## SFSWAP – Splicing factor, suppressor of white-apricot homolog in Homo sapiens (entries 1 to 247 of 495)

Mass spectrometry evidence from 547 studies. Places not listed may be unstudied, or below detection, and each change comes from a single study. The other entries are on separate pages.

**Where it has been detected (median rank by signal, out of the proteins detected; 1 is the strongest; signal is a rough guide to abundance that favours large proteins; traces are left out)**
- SQ20B cells — no. 420 of 3200 (1 study)
- cardiac organoids — no. 650 of 6600 (1 study)
- JSQ-3 cells — no. 470 of 3300 (1 study)
- SCC61 cells — no. 590 of 3300 (1 study)
- SK-MEL-147 cells — no. 930 of 8000 (1 study)
- BLM cells — no. 980 of 7700 (1 study)
- CD4+ CAR-T cells — no. 900 of 5100 (1 study)
- NCI-H1975 cells — no. 1100 of 7900 (1 study)
- OMM2.3 cells — no. 800 of 3300 (1 study)
- Flp-In 293 cells — no. 1300 of 7700 (1 study)
- MEL202 R625G-DEG cells — no. 1400 of 7900 (1 study)
- Flp-In T-REx 293 cells — no. 1500 of 8300 (1 study)
- 1321N1 cells — no. 1800 of 11000 (1 study)
- HEK293 Flp-In cells — no. 1600 of 8400 (1 study)
- T-ALL cells — no. 1600 of 7500 (1 study)
- Ishikawa cells — no. 1500 of 6800 (1 study)
- KM12L4a cells — no. 1400 of 5600 (1 study)
- TEX cells — no. 1600 of 6800 (1 study)
- A375R cells — no. 1400 of 5600 (1 study)
- TIG-3 cells — no. 1700 of 6700 (1 study)
- lymphoma cell lines — no. 2000 of 9100 (1 study)
- A431 cells — no. 1800 of 8000 (2 studies, 1200 to 2500)
- EBC-1 cells — no. 1700 of 7100 (1 study)
- SK-MEL-28 cells — no. 2200 of 11000 (1 study)
- osteosarcoma cells — no. 1800 of 7100 (1 study)
- H1299 cells — no. 1900 of 7500 (2 studies, 950 to 2800)
- fibroblasts (Homo sapiens with Human betaherpesvirus 5) — no. 1800 of 6900 (1 study)
- SNU-C5 cells (Homo sapiens with Escherichia coli) — no. 2200 of 9100 (1 study)
- Hep3B2.1-7 cells — no. 1800 of 6600 (1 study)
- SNU-C5 cells — no. 2000 of 8000 (1 study)
- hESC-derived organoids — no. 2000 of 7200 (1 study)
- AC16 cells (Homo sapiens with Severe acute respiratory syndrome coronavirus 2) — no. 1500 of 4400 (1 study)
- iPSC-derived neuronal cells — no. 2000 of 7600 (1 study)
- MCF7 and T47D cells — no. 2000 of 7400 (1 study)
- KM12 cells — no. 1800 of 5500 (2 studies, 990 to 2600)
- HLE-B3 cells — no. 1600 of 4600 (1 study)
- LS180 cells — no. 2500 of 11000 (1 study)
- embryoid bodies — no. 2100 of 7200 (1 study)
- OV231 cells — no. 2100 of 7200 (1 study)
- RC-K8 cells — no. 2200 of 7800 (1 study)
- MAST109 cells — no. 2400 of 8700 (1 study)
- Huh7 cells (Homo sapiens with MERS coronavirus) — no. 2200 of 6900 (1 study)
- Merkel cell carcinoma xenograft tumor (Homo sapiens with Mus musculus) — no. 2700 of 11000 (1 study)
- LS1034 cells — no. 2400 of 7900 (1 study)
- D283 Med cells — no. 2600 of 9600 (1 study)
- SNU-423 cells — no. 2200 of 6600 (1 study)
- bone marrow mesenchymal stem cells — no. 2300 of 7100 (1 study)
- embryonic stem cells — no. 2500 of 8000 (4 studies, 2100 to 2800)
- iPSC-derived cardiomyocytes — no. 2200 of 6500 (3 studies, 1400 to 3200)
- cancer cell lines — no. 2300 of 6900 (2 studies, 2000 to 2600)
- NB4 cells — no. 2100 of 6000 (1 study)
- CHME3 cells — no. 1700 of 3800 (1 study)
- KCNR cells — no. 2600 of 8700 (1 study)
- JJN-3 cells — no. 2600 of 8400 (1 study)
- SaOS-2 cells — no. 2100 of 5400 (2 studies, 520 to 3600)
- 2-cell embryo — no. 2200 of 6100 (1 study)
- HaCaT cells (Homo sapiens with Human alphaherpesvirus 1) — no. 2200 of 5800 (1 study)
- N/TERT-1 keratinocytes — no. 2400 of 6900 (1 study)
- Mast97 cells — no. 2700 of 8700 (1 study)
- T-REx-293 cells — no. 2400 of 7100 (2 studies, 2200 to 2700)
- Kasumi-1 cells — no. 2000 of 4500 (3 studies, 1700 to 2700)
- K029A cells — no. 2400 of 6600 (1 study)
- BT-20 cells — no. 2700 of 8100 (1 study)
- HEK293 cells — no. 2500 of 7100 (32 studies, middle half 2100 to 3100)
- skeletal muscle fibers — no. 1700 of 3200 (1 study)
- SIG-M5 cells — no. 2300 of 5800 (1 study)
- BeWo b30 cells — no. 1900 of 4000 (1 study)
- RPMI-8226 cells — no. 2400 of 6200 (2 studies, 2300 to 2500)
- NALM-6 cells — no. 2700 of 8100 (1 study)
- thyroid — no. 1400 of 2200 (1 study)
- OCI-Ly1 cells — no. 2700 of 7900 (1 study)
- giant cell tumor of bone cells — no. 2600 of 7000 (1 study)
- NCI-H929 cells — no. 2900 of 8500 (1 study)
- OCI-AML3 cells — no. 2300 of 5200 (2 studies, 2200 to 2300)
- KYSE-270 cells — no. 2900 of 8300 (1 study)
- 22Rv1 cells — no. 2500 of 6300 (4 studies, 1900 to 3600)
- RKO cells — no. 2600 of 7000 (5 studies, 2500 to 3400)
- NBL-S cells — no. 2000 of 3900 (1 study)
- AML cells — no. 2500 of 6200 (2 studies, 2300 to 2600)
- HL-60 cells — no. 2400 of 5700 (3 studies, 1800 to 3500)
- HEL92.1.7 cells — no. 2400 of 5800 (1 study)
- UM-UC-3 cells — no. 2300 of 5200 (1 study)
- PEO1 cells — no. 2500 of 6300 (1 study)
- UT-7 cells — no. 2500 of 5900 (1 study)
- skin tumor — no. 2600 of 6500 (1 study)
- HCT-15 cells — no. 2500 of 5900 (2 studies, 1300 to 3700)
- KG-1a cells — no. 2500 of 6000 (1 study)
- SK-N-BE(2) cells (Homo sapiens with Human alphaherpesvirus 3) — no. 2400 of 5600 (1 study)
- HAP1 cells — no. 2800 of 7100 (10 studies, middle half 2100 to 3500)
- SH-SY5Y cells — no. 2800 of 7500 (12 studies, middle half 2100 to 3500)
- DAOY cells — no. 2500 of 5900 (2 studies, 1900 to 3200)
- T47D cells — no. 2500 of 5600 (3 studies, 1900 to 2900)
- MDA-MB-231-LM2 cells — no. 2500 of 5600 (1 study)
- SW1990 cells — no. 2800 of 7000 (1 study)
- HaCaT cells — no. 3100 of 8400 (3 studies, 2200 to 4500)
- U937 cells — no. 2600 of 5800 (5 studies, 1800 to 2800)
- A375 cells — no. 2800 of 6800 (7 studies, 1300 to 3100)
- urothelial cells — no. 2900 of 7500 (1 study)
- SK-N-BE(2) cells — no. 2700 of 6600 (2 studies, 2300 to 3200)
- A673 cells — no. 2700 of 6300 (1 study)
- urothelial cells (Homo sapiens with BK polyomavirus) — no. 2900 of 7500 (1 study)
- diffuse intrinsic pontine glioma cells — no. 1700 of 2600 (1 study)
- ML-2 cells — no. 2600 of 5800 (1 study)
- renal proximal tubular epithelial cells (Homo sapiens with BK polyomavirus) — no. 2900 of 7500 (1 study)
- A2780 cells — no. 2900 of 7600 (2 studies, 2100 to 3800)
- RS4;11 cells — no. 2600 of 5800 (1 study)
- renal proximal tubular epithelial cells — no. 2900 of 7500 (1 study)
- NLF cells — no. 2000 of 3600 (1 study)
- Huh7 cells — no. 2900 of 7500 (8 studies, middle half 2200 to 3800)
- Calu-3 cells (Homo sapiens with Severe acute respiratory syndrome coronavirus 2) — no. 2900 of 7400 (3 studies, 2100 to 5100)
- A549 cells (Homo sapiens with Simian adenovirus Y25 with Severe acute respiratory syndrome coronavirus 2) — no. 2700 of 6400 (1 study)
- NCI-H23 cells — no. 2700 of 6100 (2 studies, 2000 to 3300)
- HT-1080 cells — no. 3200 of 8500 (2 studies, 2900 to 3400)
- neural progenitor cells — no. 2900 of 7300 (3 studies, 2800 to 4500)
- ACH-3P cells — no. 1800 of 2600 (1 study)
- cultured breast cell line — no. 2900 of 6900 (1 study)
- SET-2 cells — no. 2700 of 5900 (1 study)
- PL-21 cells — no. 2600 of 5700 (1 study)
- A549 cells (Homo sapiens with Influenza A virus) — no. 3300 of 8800 (2 studies, 2400 to 4200)
- MCF-7 cells — no. 2900 of 6600 (17 studies, middle half 2600 to 3400)
- OV81.2 cells — no. 3000 of 7200 (1 study)
- iPSC-derived cardioids — no. 2400 of 4600 (1 study)
- SF188 cells — no. 1900 of 2800 (1 study)
- THP-1 cells — no. 2800 of 6100 (10 studies, middle half 2300 to 3100)
- SUM159PT cells — no. 2900 of 6400 (3 studies, 2400 to 3300)
- GP2d cells — no. 2800 of 6200 (1 study)
- Huh7 cells (Homo sapiens with SARS coronavirus) — no. 2900 of 6500 (1 study)
- gastric cancer cell lines — no. 3100 of 7500 (1 study)
- MIA PaCa-2 cells — no. 3000 of 6800 (5 studies, 2900 to 3300)
- dermal microvascular endothelial cells — no. 2900 of 6700 (2 studies, 2100 to 3800)
- ME-1 cells — no. 2700 of 5800 (1 study)
- T cells — no. 2600 of 5400 (1 study)
- EOL-1 cells — no. 2800 of 5900 (1 study)
- osteoblasts — no. 3000 of 7100 (1 study)
- CD34+ hematopoietic stem/progenitor cells — no. 3000 of 7000 (1 study)
- BT-549 cells — no. 3000 of 7000 (3 studies, 2100 to 3200)
- MM.1S cells — no. 3000 of 6800 (5 studies, 2400 to 4700)
- JeKo-1 cells — no. 2700 of 5500 (1 study)
- A549-ACE2 cells (Homo sapiens with Severe acute respiratory syndrome coronavirus 2) — no. 2800 of 5700 (2 studies)
- COR-L24 cells — no. 3400 of 8500 (1 study)
- MM6 cells — no. 2800 of 5900 (1 study)
- fibroblasts — no. 3100 of 7300 (3 studies, 2700 to 3600)
- OPM-2 cells — no. 3300 of 8100 (1 study)
- HMC3 cells — no. 3300 of 8100 (2 studies, 1700 to 4900)
- U1 cells (Homo sapiens with Human immunodeficiency virus 1) — no. 3000 of 6400 (1 study)
- OCI-AML5 cells — no. 2800 of 5900 (1 study)
- glioma stem cells — no. 3400 of 8500 (2 studies, 3300 to 3600)
- peripheral blood mononuclear cells — no. 2900 of 6100 (4 studies, 2400 to 3700)
- Panc 10.05 cells — no. 2800 of 5500 (1 study)
- HPAC cells — no. 2900 of 6100 (1 study)
- MDA-MB-231 cells — no. 2800 of 5700 (19 studies, middle half 2400 to 3300)
- HK-2 cells (Homo sapiens with Severe acute respiratory syndrome coronavirus 2) — no. 2500 of 4300 (1 study)
- PLB-985 cells — no. 2900 of 5900 (1 study)
- Panc-1 cells — no. 3000 of 6600 (5 studies, 1700 to 3600)
- HCT116 cells — no. 3100 of 6700 (19 studies, middle half 2400 to 3400)
- K562 cells — no. 3100 of 6900 (17 studies, middle half 2700 to 4000)
- CD4+ T cells — no. 3300 of 7700 (2 studies, 2700 to 3900)
- A549-ACE2 cells — no. 2800 of 5700 (2 studies, 2800 to 2900)
- patient-derived glioblastoma cells — no. 2400 of 4100 (1 study)
- Caco-2 cells — no. 3100 of 6800 (3 studies, 1800 to 3500)
- Jurkat cells — no. 3200 of 7100 (10 studies, middle half 2300 to 3400)
- iPSC-derived cardiac cells — no. 3100 of 6800 (1 study)
- cultured cancer cells — no. 3500 of 8300 (1 study)
- Ewing sarcoma cells — no. 3300 of 7300 (1 study)
- A-498 cells — no. 3300 of 7400 (1 study)
- mesenchymal stem cells — no. 3200 of 6900 (2 studies, 2900 to 3400)
- SD-1 cells — no. 2900 of 5700 (1 study)
- THP-1 macrophages (Homo sapiens with Vaccinia virus) — no. 3200 of 7200 (1 study)
- U-87 MG cells — no. 3400 of 7900 (2 studies, 3300 to 3500)
- CD4+CCR6+ T cells — no. 2700 of 5000 (1 study)
- NB1 cells — no. 3500 of 8300 (2 studies)
- hTERT RPE-1 cells — no. 3400 of 7800 (2 studies)
- Caco-2 cells (Homo sapiens with Severe acute respiratory syndrome coronavirus 2) — no. 2800 of 5200 (3 studies, 1400 to 3100)
- H441 cells — no. 3400 of 7600 (3 studies, 2000 to 4500)
- Hs 578T cells — no. 2900 of 5600 (2 studies, 1800 to 4000)
- umbilical vein endothelial cells — no. 3100 of 6200 (2 studies, 2800 to 3300)
- MV4-11 cells — no. 3200 of 6700 (5 studies, 1600 to 4500)
- blood neutrophils — no. 2800 of 5000 (1 study)
- HEK293T cells — no. 3100 of 6300 (28 studies, middle half 2500 to 3400)
- cervical squamous cell carcinoma cells — no. 3100 of 6300 (1 study)
- RD cells — no. 3400 of 7700 (2 studies, 3100 to 3800)
- stem cell-derived islets — no. 2700 of 4700 (1 study)
- dermal fibroblasts — no. 2900 of 5200 (2 studies, 2800 to 3000)
- SK-OV-3 cells — no. 2500 of 3900 (1 study)
- HSC-6 cells — no. 2300 of 3200 (1 study)
- Ramos cells — no. 3000 of 5500 (4 studies, 2500 to 4400)
- MOLT-4 cells — no. 3000 of 5600 (2 studies, 2400 to 3600)
- colorectal cancer organoids — no. 3100 of 6200 (1 study)
- GAMG cells — no. 3300 of 7000 (2 studies, 3200 to 3500)
- imBMEP-A cells — no. 2400 of 3500 (1 study)
- OVCAR-3 cells — no. 3700 of 8700 (2 studies, 3000 to 4500)
- HEK293T cells (Homo sapiens with Severe acute respiratory syndrome coronavirus 2) — no. 2900 of 5200 (1 study)
- 1BR3-hTERT cells — no. 3500 of 7400 (1 study)
- NCI-H660 cells — no. 3900 of 9500 (1 study)
- OECM-1 cells — no. 3300 of 6700 (1 study)
- choroid plexus organoids — no. 3200 of 6300 (1 study)
- Huh7 cells (Homo sapiens with Severe acute respiratory syndrome coronavirus 2) — no. 3100 of 5900 (2 studies, 2600 to 3600)
- colon cancer cells — no. 3200 of 6100 (1 study)
- SK-BR-3 cells — no. 3100 of 5700 (2 studies)
- iPSC-derived myoblasts — no. 3100 of 5700 (1 study)
- 293T cells — no. 3600 of 7600 (1 study)
- HFFF-TERT fibroblasts — no. 3400 of 6900 (2 studies, 2700 to 4100)
- HK-2 cells — no. 2800 of 4600 (2 studies, 2500 to 3100)
- OCI-AML2 cells — no. 3200 of 6100 (1 study)
- PSN1 cells — no. 3900 of 8900 (1 study)
- SK-N-SH cells (Homo sapiens with Severe acute respiratory syndrome coronavirus 2) — no. 2800 of 4600 (1 study)
- SU.86.86 cells — no. 3700 of 7900 (1 study)
- OVCAR-8 cells — no. 3300 of 6300 (2 studies, 2500 to 4100)
- KG-1 cells — no. 3200 of 6000 (1 study)
- HepG2 cells — no. 3700 of 7800 (12 studies, middle half 3400 to 4100)
- OE33 cells — no. 3100 of 5500 (1 study)
- 293T cells (Homo sapiens with Severe acute respiratory syndrome coronavirus 2) — no. 3600 of 7600 (1 study)
- HFFF-TERT fibroblasts (Homo sapiens with Vaccinia virus) — no. 3500 of 6900 (2 studies, 2800 to 4200)
- stem cell-derived cerebral organoids — no. 3100 of 5600 (1 study)
- Mono-Mac-6 cells — no. 3200 of 6000 (1 study)
- neurons — no. 3200 of 5800 (1 study)
- induced pluripotent stem cells — no. 3700 of 7700 (12 studies, middle half 2700 to 4200)
- fibroblasts (Homo sapiens with Murine respirovirus) — no. 3600 of 7300 (1 study)
- MOLM-13 cells — no. 3700 of 7600 (2 studies, 3100 to 4200)
- breast — no. 3200 of 5900 (1 study)
- kidney tubular epithelial cells — no. 4100 of 9200 (1 study)
- ovarian clear cell carcinoma cells — no. 3300 of 6100 (1 study)
- SW620 cells — no. 3700 of 7300 (2 studies, 3100 to 4200)
- LP-1 cells — no. 3900 of 8100 (1 study)
- ARPE-19 cells — no. 3900 of 8300 (1 study)
- KM12C cells — no. 3500 of 6800 (1 study)
- lentoid bodies — no. 4000 of 8700 (1 study)
- iPSC-derived microglia — no. 3500 of 6500 (1 study)
- TT cells — no. 3900 of 8100 (1 study)
- SEM cells — no. 3900 of 8100 (1 study)
- proximal tubular epithelial cells — no. 3400 of 6400 (1 study)
- HFFF2 cells (Homo sapiens with Human betaherpesvirus 5) — no. 3600 of 6800 (1 study)
- HT-29 cells — no. 4000 of 8300 (4 studies, 2400 to 4300)
- double-positive cells — no. 3300 of 5800 (1 study)
- iPSC-derived neural cells — no. 4000 of 8300 (1 study)
- SKOV3-IP1 cells — no. 3500 of 6300 (1 study)
- RH36 cells — no. 2900 of 4300 (1 study)
- HCCLM3 cells — no. 3400 of 5800 (1 study)
- valve interstitial cells — no. 3800 of 7600 (1 study)
- naive T cells — no. 3300 of 5400 (1 study)
- LNCaP AI cells — no. 3600 of 6700 (1 study)
- AC16 cells — no. 3600 of 6500 (2 studies, 3200 to 4000)
- AGS cells — no. 3600 of 6500 (2 studies, 3300 to 3900)
- neural stem cells — no. 4100 of 8400 (2 studies, 3700 to 4400)
- SKM-1 cells — no. 3500 of 6000 (1 study)
- pluripotent stem cells — no. 3400 of 5600 (1 study)
- PC-3 cells — no. 3900 of 7500 (4 studies, 2700 to 4400)